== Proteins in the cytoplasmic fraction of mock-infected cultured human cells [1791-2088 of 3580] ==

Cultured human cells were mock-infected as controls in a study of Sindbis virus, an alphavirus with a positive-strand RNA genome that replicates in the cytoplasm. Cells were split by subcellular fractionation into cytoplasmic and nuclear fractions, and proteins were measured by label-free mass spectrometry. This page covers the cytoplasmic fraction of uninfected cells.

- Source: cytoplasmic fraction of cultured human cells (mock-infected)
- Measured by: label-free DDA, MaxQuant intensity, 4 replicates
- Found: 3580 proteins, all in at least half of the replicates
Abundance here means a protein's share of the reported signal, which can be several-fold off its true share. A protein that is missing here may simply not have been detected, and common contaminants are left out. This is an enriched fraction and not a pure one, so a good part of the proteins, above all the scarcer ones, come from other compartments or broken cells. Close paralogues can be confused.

Gene	Protein name	Share (ppm)	Found in	Known location
PRIM2	DNA primase large subunit	44	4/4	
ABI1	Abl interactor 1	44	4/4	cytoplasm and nucleus
CARS1	Cysteine--tRNA ligase, cytoplasmic	44	4/4	cytoplasm
ARHGEF1	Rho guanine nucleotide exchange factor 1	44	4/4	cytoplasm and membrane
PRC1	Protein regulator of cytokinesis 1	44	4/4	nucleus and cytoplasm
SEC24A	Protein transport protein Sec24A	44	4/4	cytoplasmic vesicle and copii-coated vesicle membrane
PPP1R14B	Protein phosphatase 1 regulatory subunit 14B	44	4/4	cytoplasm
LEMD3	Inner nuclear membrane protein Man1	44	4/4	nucleus
PRKAR1A	cAMP-dependent protein kinase type I-alpha regulatory subunit	44	4/4	cell membrane
PRPF4	U4/U6 small nuclear ribonucleoprotein Prp4	44	4/4	nucleus
LGALS3	Galectin-3	44	4/4	cytoplasm and nucleus
RTF1	RNA polymerase-associated protein RTF1 homolog	44	4/4	nucleus and nucleoplasm
PDCL3	Phosducin-like protein 3	44	4/4	cytoplasm and perinuclear region
TBC1D13	TBC1 domain family member 13	43	4/4	membrane and cytoplasm
HACL1	2-hydroxyacyl-CoA lyase 1	43	4/4	peroxisome
GOLM1	Golgi membrane protein 1	43	4/4	Golgi
TIMM23/TIMM23B	Mitochondrial import inner membrane translocase subunit Tim23	43	4/4	mitochondrion
COPS7B	COP9 signalosome complex subunit 7b	43	4/4	cytoplasm and nucleus
SUPV3L1	ATP-dependent RNA helicase SUPV3L1, mitochondrial	43	4/4	nucleus and mitochondrion
ATG3	Ubiquitin-like-conjugating enzyme ATG3	43	4/4	cytoplasm
CPSF3	Cleavage and polyadenylation specificity factor subunit 3	43	4/4	nucleus
WDR12	Ribosome biogenesis protein WDR12	43	4/4	nucleus and nucleolus
RPLP1	Large ribosomal subunit protein P1	43	4/4	
DKC1	H/ACA ribonucleoprotein complex subunit DKC1	43	4/4	nucleus and nucleolus
VMA21	Vacuolar ATPase assembly integral membrane protein VMA21	43	3/4	endoplasmic reticulum and cytoplasmic vesicle
THRAP3	Thyroid hormone receptor-associated protein 3	43	4/4	nucleus and nucleoplasm
ATP1B1	Sodium/potassium-transporting ATPase subunit beta-1	43	4/4	cell membrane and apical cell membrane
ZC3H4	Zinc finger CCCH domain-containing protein 4	43	4/4	chromosome
CHAF1B	Chromatin assembly factor 1 subunit B	43	4/4	nucleus and cytoplasm
EPS15	Epidermal growth factor receptor substrate 15	43	4/4	cytoplasm and cell membrane
PRPS2	Ribose-phosphate pyrophosphokinase 2	43	4/4	
EIF2D	Eukaryotic translation initiation factor 2D	43	4/4	cytoplasm
BRIX1	Ribosome biogenesis protein BRX1 homolog	43	4/4	nucleus and nucleolus
CMAS	N-acylneuraminate cytidylyltransferase	43	4/4	nucleus
ZNF598	E3 ubiquitin-protein ligase ZNF598	43	4/4	cytoplasm and cytosol
MRPL24	Large ribosomal subunit protein uL24m	43	4/4	mitochondrion
PPP4R2	Serine/threonine-protein phosphatase 4 regulatory subunit 2	43	4/4	cytoplasm and cytoskeleton
GCSH	Glycine cleavage system H protein, mitochondrial	43	4/4	mitochondrion
NOP58	Nucleolar protein 58	42	4/4	nucleus and nucleolus
LARP4	La-related protein 4	42	4/4	cytoplasm and stress granule
LIN7C	Protein lin-7 homolog C	42	4/4	cell membrane and basolateral cell membrane
SEC11A	Signal peptidase complex catalytic subunit SEC11A	42	4/4	endoplasmic reticulum
IFT25	Intraflagellar transport protein 25 homolog	42	4/4	cell projection and cilium
NDUFA12	NADH dehydrogenase [ubiquinone] 1 alpha subcomplex subunit 12	42	4/4	mitochondrion
REXO2	Oligoribonuclease, mitochondrial	42	4/4	mitochondrion and cytoplasm
GET4	Golgi to ER traffic protein 4 homolog	42	4/4	cytoplasm and cytosol
LSM8	U6 snRNA-associated Sm-like protein LSm8	42	4/4	nucleus
MYBBP1A	Myb-binding protein 1A	42	4/4	cytoplasm and nucleus
RIMOC1	RAB7A-interacting MON1-CCZ1 complex subunit 1	42	3/4	cytoplasm and cytosol
PRKAA1	5'-AMP-activated protein kinase catalytic subunit alpha-1	42	4/4	cytoplasm and nucleus
LSM12	Protein LSM12	42	4/4	cytoplasm
CRTAP	Cartilage-associated protein	42	4/4	secreted and extracellular space
TSG101	Tumor susceptibility gene 101 protein	42	4/4	cytoplasm and early endosome membrane
KIF1A	Kinesin-like protein KIF1A	42	4/4	cytoplasm and cytoskeleton
ZPR1	Zinc finger protein ZPR1	42	4/4	nucleus and nucleolus
NCBP1	Nuclear cap-binding protein subunit 1	42	4/4	nucleus and cytoplasm
CASP8	Caspase-8	41	4/4	cytoplasm and nucleus
NDUFV2	NADH dehydrogenase [ubiquinone] flavoprotein 2, mitochondrial	41	4/4	mitochondrion
CNOT9	CCR4-NOT transcription complex subunit 9	41	4/4	nucleus and cytoplasm
ABHD10	Palmitoyl-protein thioesterase ABHD10, mitochondrial	41	4/4	mitochondrion
AK6	Adenylate kinase isoenzyme 6	41	4/4	cytoplasm and nucleus
COA6	Cytochrome c oxidase assembly factor 6 homolog	41	4/4	mitochondrion
SDCBP	Syntenin-1	41	4/4	cell junction and focal adhesion
NCDN	Neurochondrin	41	4/4	cytoplasm and cytosol
ELP3	Elongator complex protein 3	41	4/4	cytoplasm and nucleus
RAB5A	Ras-related protein Rab-5A	41	4/4	cell membrane and early endosome membrane
EXOC4	Exocyst complex component 4	41	4/4	midbody and midbody ring
CCDC51	Mitochondrial potassium channel	41	4/4	mitochondrion
SURF4	Surfeit locus protein 4	41	3/4	endoplasmic reticulum and Golgi
NUMA1	Nuclear mitotic apparatus protein 1	41	4/4	nucleus and nucleoplasm
CCNB1	G2/mitotic-specific cyclin-B1	41	4/4	cytoplasm and nucleus
GPHN	Gephyrin	41	4/4	postsynaptic cell membrane and cell membrane
CLPTM1L	Lipid scramblase CLPTM1L	41	4/4	endoplasmic reticulum
VPS25	Vacuolar protein-sorting-associated protein 25	41	4/4	cytoplasm and endosome membrane
GABARAPL2	Gamma-aminobutyric acid receptor-associated protein-like 2	40	4/4	cytoplasmic vesicle and autophagosome
RHOT2	Mitochondrial Rho GTPase 2	40	4/4	mitochondrion
CSTF3	Cleavage stimulation factor subunit 3	40	4/4	nucleus
GNPNAT1	Glucosamine 6-phosphate N-acetyltransferase	40	4/4	Golgi and endosome membrane
ANXA1	Annexin A1	40	4/4	nucleus and cytoplasm
BAX	Apoptosis regulator BAX	40	4/4	mitochondrion and cytoplasm
SCD	Stearoyl-CoA desaturase	40	4/4	endoplasmic reticulum
RTCA	RNA 3'-terminal phosphate cyclase	40	4/4	nucleus and nucleoplasm
NUCB2	Nucleobindin-2	40	4/4	Golgi and membrane
AARSD1	Alanyl-tRNA editing protein Aarsd1	40	4/4	cytoplasm
UBE2A	Ubiquitin-conjugating enzyme E2 A	39	4/4	late endosome and lysosome
KIF2C	Kinesin-like protein KIF2C	39	4/4	cytoplasm and cytoskeleton
ORC3	Origin recognition complex subunit 3	39	4/4	nucleus and chromosome
SCARB1	Scavenger receptor class B member 1	39	4/4	cell membrane and membrane
MRPL48	Large ribosomal subunit protein mL48	39	4/4	mitochondrion
SUPT4H1	Transcription elongation factor SPT4	39	4/4	nucleus
TACC3	Transforming acidic coiled-coil-containing protein 3	39	4/4	cytoplasm and cytoskeleton
CLIP1	CAP-Gly domain-containing linker protein 1	39	4/4	cytoplasm and cytoskeleton
MFN2	Mitofusin-2	39	4/4	mitochondrion
PKN1	Serine/threonine-protein kinase N1	39	4/4	cytoplasm and nucleus
HGS	Hepatocyte growth factor-regulated tyrosine kinase substrate	39	4/4	cytoplasm and early endosome membrane
SRI	Sorcin	39	4/4	cytoplasm and sarcoplasmic reticulum membrane
CDH2	Cadherin-2	39	4/4	cell membrane and sarcolemma
LARS2	Leucine--tRNA ligase, mitochondrial	39	4/4	mitochondrion
SYPL1	Synaptophysin-like protein 1	39	4/4	cytoplasmic vesicle membrane and melanosome
IPO11	Importin-11	39	4/4	cytoplasm and nucleus
CELF1	CUGBP Elav-like family member 1	39	4/4	nucleus and cytoplasm
POLDIP3	Polymerase delta-interacting protein 3	38	4/4	nucleus and cytoplasm
IKBKG	NF-kappa-B essential modulator	38	4/4	cytoplasm and nucleus
PANK4	4'-phosphopantetheine phosphatase	38	4/4	cytoplasm
MYO1B	Unconventional myosin-Ib	38	4/4	
COQ9	Ubiquinone biosynthesis protein COQ9, mitochondrial	38	4/4	mitochondrion
SNX5	Sorting nexin-5	38	4/4	endosome and early endosome
METTL1	tRNA (guanine-N(7)-)-methyltransferase	38	4/4	nucleus
OGA	Protein O-GlcNAcase	38	4/4	nucleus and cytoplasm
NDUFV1	NADH dehydrogenase [ubiquinone] flavoprotein 1, mitochondrial	38	4/4	mitochondrion
EMC3	ER membrane protein complex subunit 3	38	4/4	endoplasmic reticulum
CFDP1	Craniofacial development protein 1	38	4/4	chromosome and centromere
SPTLC1	Serine palmitoyltransferase 1	38	4/4	endoplasmic reticulum
QRICH1	Transcriptional regulator QRICH1	38	4/4	nucleus and cytoplasm
MRPL13	Large ribosomal subunit protein uL13m	38	4/4	mitochondrion
TBC1D4	TBC1 domain family member 4	38	4/4	cytoplasm
RSU1	Ras suppressor protein 1	38	4/4	
SF3B4	Splicing factor 3B subunit 4	38	4/4	nucleus
EXOSC10	Exosome complex component 10	38	4/4	cytoplasm and nucleus
MRPL27	Large ribosomal subunit protein bL27m	37	4/4	mitochondrion
CTNNB1	Catenin beta-1	37	4/4	cytoplasm and nucleus
RPRD1A	Regulation of nuclear pre-mRNA domain-containing protein 1A	37	4/4	nucleus
GLUL	Glutamine synthetase	37	4/4	cytoplasm and cytosol
DCUN1D5	DCN1-like protein 5	37	4/4	nucleus and cytoplasm
GID8	Glucose-induced degradation protein 8 homolog	37	4/4	cytoplasm and nucleus
MRPL23	Large ribosomal subunit protein uL23m	37	4/4	mitochondrion
ATP6AP1	V-type proton ATPase subunit S1	37	4/4	endoplasmic reticulum and cytoplasmic vesicle
ALDH16A1	Aldehyde dehydrogenase family 16 member A1	37	4/4	
NDUFB9	NADH dehydrogenase [ubiquinone] 1 beta subcomplex subunit 9	37	4/4	mitochondrion
CARS2	Probable cysteine--tRNA ligase, mitochondrial	37	4/4	mitochondrion
NDUFA10	NADH dehydrogenase [ubiquinone] 1 alpha subcomplex subunit 10, mitochondrial	37	4/4	mitochondrion
STK4	Serine/threonine-protein kinase 4	37	4/4	cytoplasm and nucleus
SNRPC	U1 small nuclear ribonucleoprotein C	37	4/4	nucleus
ATP6V1D	V-type proton ATPase subunit D	37	4/4	membrane and cytoplasmic vesicle
COX15	Heme A synthase COX15	37	4/4	mitochondrion
DHCR24	Delta(24)-sterol reductase	37	4/4	endoplasmic reticulum and Golgi
NUCB1	Nucleobindin-1	37	4/4	Golgi and cytoplasm
ATP6V1C1	V-type proton ATPase subunit C 1	37	4/4	cytoplasmic vesicle and secretory vesicle
GAMT	Guanidinoacetate N-methyltransferase	37	4/4	
SMARCE1	SWI/SNF-related matrix-associated actin-dependent regulator of chromatin subfamily E member 1	37	4/4	nucleus
AGFG1	Arf-GAP domain and FG repeat-containing protein 1	37	4/4	nucleus and cytoplasmic vesicle
NDUFA6	NADH dehydrogenase [ubiquinone] 1 alpha subcomplex subunit 6	37	4/4	mitochondrion
ANAPC7	Anaphase-promoting complex subunit 7	37	4/4	cytoplasm and cytoskeleton
NCAM1	Neural cell adhesion molecule 1	36	4/4	cell membrane and secreted
CRABP2	Cellular retinoic acid-binding protein 2	36	4/4	cytoplasm and endoplasmic reticulum
NELFA	Negative elongation factor A	36	4/4	nucleus
CASP3	Caspase-3	36	4/4	cytoplasm
TXNDC9	Thioredoxin domain-containing protein 9	36	4/4	cytoplasm and nucleus
IK	Protein Red	36	4/4	nucleus and nucleoplasm
DEGS1	Sphingolipid delta(4)-desaturase DES1	36	4/4	mitochondrion and endoplasmic reticulum
CD2BP2	CD2 antigen cytoplasmic tail-binding protein 2	36	4/4	cytoplasm and nucleus
ATP5MJ	ATP synthase F(0) complex subunit j, mitochondrial	36	4/4	mitochondrion
TBL1XR1	F-box-like/WD repeat-containing protein TBL1XR1	36	4/4	nucleus
SYMPK	Symplekin	36	4/4	cytoplasm and cytoskeleton
PGP	Glycerol-3-phosphate phosphatase	36	4/4	
MTOR	Serine/threonine-protein kinase mTOR	36	4/4	lysosome and endoplasmic reticulum
SH3BGRL	Adapter SH3BGRL	36	4/4	cytoplasm and cytosol
TMEM256	Transmembrane protein 256	36	4/4	membrane
CAMK2D	Calcium/calmodulin-dependent protein kinase type II subunit delta	36	4/4	cell membrane and sarcolemma
TPM1	Tropomyosin alpha-1 chain	36	4/4	cytoplasm and cytoskeleton
ARMT1	Damage-control phosphatase ARMT1	36	4/4	
NDUFAF3	NADH dehydrogenase [ubiquinone] 1 alpha subcomplex assembly factor 3	36	4/4	nucleus and mitochondrion
AP2A2	AP-2 complex subunit alpha-2	36	4/4	cell membrane and membrane
ARL6IP4	ADP-ribosylation factor-like protein 6-interacting protein 4	36	4/4	nucleus and nucleolus
BROX	BRO1 domain-containing protein BROX	36	4/4	nucleus
RBM26	RNA-binding protein 26	36	4/4	
CDC73	Parafibromin	36	4/4	nucleus
CHCHD4	Mitochondrial intermembrane space import and assembly protein 40	36	3/4	mitochondrion
ARIH1	E3 ubiquitin-protein ligase ARIH1	36	4/4	cytoplasm and nucleus
SEH1L	Nucleoporin SEH1	35	4/4	chromosome and centromere
SAR1B	Small COPII coat GTPase SAR1B	35	4/4	endoplasmic reticulum and Golgi
EMG1	Ribosomal RNA small subunit methyltransferase NEP1	35	4/4	nucleus and nucleolus
OXSR1	Serine/threonine-protein kinase OSR1	35	4/4	cytoplasm
LAMTOR5	Ragulator complex protein LAMTOR5	35	4/4	lysosome and cytoplasm
HIBCH	3-hydroxyisobutyryl-CoA hydrolase, mitochondrial	35	4/4	mitochondrion
VPS28	Vacuolar protein sorting-associated protein 28 homolog	35	4/4	cell membrane and late endosome membrane
CORO7	Coronin-7	35	4/4	Golgi and cytoplasmic vesicle
CRNKL1	Crooked neck-like protein 1	35	4/4	nucleus
PTP4A2/PTP4A1	Protein tyrosine phosphatase type IVA 2	35	4/4	cell membrane and early endosome
RIOK1	Serine/threonine-protein kinase RIO1	35	4/4	cytoplasm and cytosol
AAR2	Protein AAR2 homolog	35	4/4	
PURA	Transcriptional activator protein Pur-alpha	35	4/4	nucleus
CHMP2B	Charged multivesicular body protein 2b	35	4/4	cytoplasm and cytosol
HMGN5	High mobility group nucleosome-binding domain-containing protein 5	35	4/4	nucleus
HINT2	Adenosine 5'-monophosphoramidase HINT2	35	4/4	mitochondrion
XRCC1	DNA repair protein XRCC1	35	4/4	nucleus and chromosome
EXOC2	Exocyst complex component 2	35	4/4	midbody and midbody ring
MED16	Mediator of RNA polymerase II transcription subunit 16	35	4/4	nucleus
RBX1	E3 ubiquitin-protein ligase RBX1	35	4/4	cytoplasm and nucleus
RBM14	RNA-binding protein 14	35	4/4	nucleus and nucleolus
SPCS3	Signal peptidase complex subunit 3	34	4/4	endoplasmic reticulum
FLII	Protein flightless-1 homolog	34	4/4	nucleus and cytoplasm
H1-2	Histone H1.2	34	4/4	nucleus and chromosome
ATP6V1G1	V-type proton ATPase subunit G 1	34	4/4	apical cell membrane
CFAP298	Cilia- and flagella-associated protein 298	34	4/4	cytoplasm and cytoskeleton
MAZ	Myc-associated zinc finger protein	34	4/4	nucleus
CDK11B	Cyclin-dependent kinase 11B	34	4/4	cytoplasm and nucleus
GGA1	ADP-ribosylation factor-binding protein GGA1	34	4/4	Golgi and endosome membrane
UTP20	Small subunit processome component 20 homolog	34	4/4	nucleus and nucleolus
CDC23	Cell division cycle protein 23 homolog	34	4/4	
RNMT	mRNA cap guanine-N(7) methyltransferase	34	4/4	nucleus
CIRBP	Cold-inducible RNA-binding protein	34	4/4	nucleus and nucleoplasm
FAM114A2	Protein FAM114A2	34	4/4	
UQCC1	Ubiquinol-cytochrome c reductase complex assembly factor 1	34	4/4	mitochondrion and cytoplasmic vesicle
POLR2E	DNA-directed RNA polymerases I, II, and III subunit RPABC1	34	4/4	nucleus and nucleolus
CHLSN	Protein cholesin	34	4/4	secreted
PSME3IP1	PSME3-interacting protein	34	4/4	nucleus
PRCC	Proline-rich protein PRCC	34	4/4	nucleus
STRN3	Striatin-3	34	4/4	cytoplasm and membrane
LLGL1	Lethal(2) giant larvae protein homolog 1	34	4/4	early endosome membrane and Golgi
MRPS28	Small ribosomal subunit protein bS1m	34	4/4	mitochondrion
USP15	Ubiquitin carboxyl-terminal hydrolase 15	34	4/4	cytoplasm and nucleus
BABAM1	BRISC and BRCA1-A complex member 1	34	4/4	cytoplasm and nucleus
TRIR	Telomerase RNA component interacting RNase	34	4/4	
RANBP9	Ran-binding protein 9	34	4/4	cytoplasm and nucleus
CORO1B	Coronin-1B	34	4/4	cytoplasm and cytoskeleton
ABCB7	Iron-sulfur clusters transporter ABCB7, mitochondrial	33	4/4	mitochondrion
GGCT	Gamma-glutamylcyclotransferase	33	4/4	
TMEM9	Proton-transporting V-type ATPase complex assembly regulator TMEM9	33	4/4	lysosome and late endosome membrane
LSM4	U6 snRNA-associated Sm-like protein LSm4	33	4/4	nucleus
MRPL44	Large ribosomal subunit protein mL44	33	4/4	mitochondrion
DUS3L	tRNA-dihydrouridine(47) synthase [NAD(P)(+)]-like	33	4/4	
NUP37	Nucleoporin Nup37	33	4/4	chromosome and centromere
MRPL58	Large ribosomal subunit protein mL62	33	4/4	mitochondrion
MRPS25	Small ribosomal subunit protein mS25	33	4/4	mitochondrion
UBXN7	UBX domain-containing protein 7	33	4/4	nucleus
LAS1L	Ribosomal biogenesis protein LAS1L	33	4/4	nucleus and nucleolus
LUZP1	Leucine zipper protein 1	33	4/4	cytoplasm and cytoskeleton
MBNL1	Muscleblind-like protein 1	33	4/4	nucleus and cytoplasm
PHAX	Phosphorylated adapter RNA export protein	33	4/4	nucleus and nucleoplasm
ARID1A	AT-rich interactive domain-containing protein 1A	33	4/4	nucleus
ALDH5A1	Succinate-semialdehyde dehydrogenase, mitochondrial	33	4/4	mitochondrion
DIMT1	Dimethyladenosine transferase	33	4/4	nucleus and nucleoplasm
RAB1A	Ras-related protein Rab-1A	33	4/4	Golgi and endoplasmic reticulum
THUMPD3	tRNA (guanine(6)-N(2))-methyltransferase THUMP3	33	4/4	cytoplasm
DNAJC3	DnaJ homolog subfamily C member 3	33	4/4	endoplasmic reticulum
SLFN11	Schlafen family member 11	33	4/4	nucleus and chromosome
DCAF8	DDB1- and CUL4-associated factor 8	33	4/4	nucleus and cytoplasm
NOC4L	Nucleolar complex protein 4 homolog	33	4/4	nucleus and nucleolus
ABRAXAS2	BRISC complex subunit Abraxas 2	33	4/4	cytoplasm and nucleus
SORT1	Sortilin	33	4/4	Golgi and endosome membrane
ESYT2	Extended synaptotagmin-2	32	4/4	cell membrane and endoplasmic reticulum
UQCR10	Cytochrome b-c1 complex subunit 9	32	4/4	mitochondrion
SRSF9	Serine/arginine-rich splicing factor 9	32	4/4	nucleus
NUP85	Nuclear pore complex protein Nup85	32	4/4	nucleus and nuclear pore complex
NAPG	Gamma-soluble NSF attachment protein	32	4/4	membrane and Golgi
DUSP3	Dual specificity protein phosphatase 3	32	4/4	nucleus and cytoplasm
GADD45GIP1	Large ribosomal subunit protein mL64	32	4/4	mitochondrion and nucleus
LARP7	La-related protein 7	32	4/4	nucleus and nucleoplasm
CTSC	Dipeptidyl peptidase 1	32	4/4	lysosome
ACOX1	Peroxisomal acyl-coenzyme A oxidase 1	32	4/4	peroxisome
CDC27	Cell division cycle protein 27 homolog	32	4/4	nucleus and cytoplasm
BID	BH3-interacting domain death agonist	32	4/4	cytoplasm and mitochondrion
PCBD1	Pterin-4-alpha-carbinolamine dehydratase	32	4/4	cytoplasm and nucleus
PALS2	Protein PALS2	32	4/4	membrane
SLC25A24	Mitochondrial adenyl nucleotide antiporter SLC25A24	32	4/4	mitochondrion
POLD1	DNA polymerase delta catalytic subunit	32	4/4	nucleus
TCAF1	TRPM8 channel-associated factor 1	32	4/4	cell membrane
ARFGAP2	ADP-ribosylation factor GTPase-activating protein 2	32	4/4	cytoplasm and Golgi
GTF3C5	General transcription factor 3C polypeptide 5	32	4/4	nucleus
ATP5PF	ATP synthase peripheral stalk subunit F6, mitochondrial	32	4/4	mitochondrion
TTC9C	Tetratricopeptide repeat protein 9C	32	4/4	
DRAP1	Dr1-associated corepressor	32	4/4	nucleus
NEB	Nebulin	32	3/4	cytoplasm and myofibril
SNU13	NHP2-like protein 1	32	4/4	nucleus and nucleolus
GLMN	Glomulin	32	4/4	
TAB1	TGF-beta-activated kinase 1 and MAP3K7-binding protein 1	32	4/4	cytoplasm and cytosol
GSK3A	Glycogen synthase kinase-3 alpha	32	4/4	
QNG1	Queuosine 5'-phosphate N-glycosylase/hydrolase	32	4/4	
MRE11	Double-strand break repair protein MRE11	32	4/4	nucleus and chromosome
ACOT13	Acyl-coenzyme A thioesterase 13	31	4/4	cytoplasm and cytosol
HIGD1A/HIGD1C	HIG1 domain family member 1A, mitochondrial	31	4/4	mitochondrion
CDK5RAP3	CDK5 regulatory subunit-associated protein 3	31	4/4	endoplasmic reticulum and cytoplasm
PPP6R1	Serine/threonine-protein phosphatase 6 regulatory subunit 1	31	4/4	cytoplasm
B2M	Beta-2-microglobulin	31	4/4	secreted and cell surface
PSME2	Proteasome activator complex subunit 2	31	4/4	
SCRN1	Secernin-1	31	4/4	cytoplasm
TMEM97	Sigma intracellular receptor 2	31	3/4	rough endoplasmic reticulum membrane and nucleus
UTP6	U3 small nucleolar RNA-associated protein 6 homolog	31	4/4	nucleus and nucleolus
EIF2B4	Translation initiation factor eIF2B subunit delta	31	4/4	cytoplasm and cytosol
TBC1D10B	TBC1 domain family member 10B	31	4/4	cytoplasm and cell membrane
SZRD1	SUZ RNA-binding domain-containing	31	4/4	
NDUFB6	NADH dehydrogenase [ubiquinone] 1 beta subcomplex subunit 6	31	4/4	mitochondrion
BUB1B	Mitotic checkpoint serine/threonine-protein kinase BUB1 beta	31	4/4	cytoplasm and nucleus
FLOT2	Flotillin-2	31	4/4	cell membrane and membrane
GSS	Glutathione synthetase	31	4/4	
ALDH4A1	Delta-1-pyrroline-5-carboxylate dehydrogenase, mitochondrial	31	4/4	mitochondrion
CUL4A	Cullin-4A	31	4/4	
PEA15	Astrocytic phosphoprotein PEA-15	31	4/4	cytoplasm
UBE4B	Ubiquitin conjugation factor E4 B	31	4/4	cytoplasm and nucleus
MRPL11	Large ribosomal subunit protein uL11m	31	4/4	mitochondrion
HNRNPDL	Heterogeneous nuclear ribonucleoprotein D-like	31	4/4	nucleus and cytoplasm
EMC7	Endoplasmic reticulum membrane protein complex subunit 7	31	4/4	endoplasmic reticulum
TRNT1	CCA tRNA nucleotidyltransferase 1, mitochondrial	31	4/4	mitochondrion and cytoplasm
CAP2	Adenylyl cyclase-associated protein 2	31	4/4	cell membrane
LRWD1	Leucine-rich repeat and WD repeat-containing protein 1	31	4/4	nucleus and chromosome
PCYOX1L	Prenylcysteine oxidase 1-like	31	4/4	secreted
NIPSNAP3A	Protein NipSnap homolog 3A	31	4/4	cytoplasm and cytosol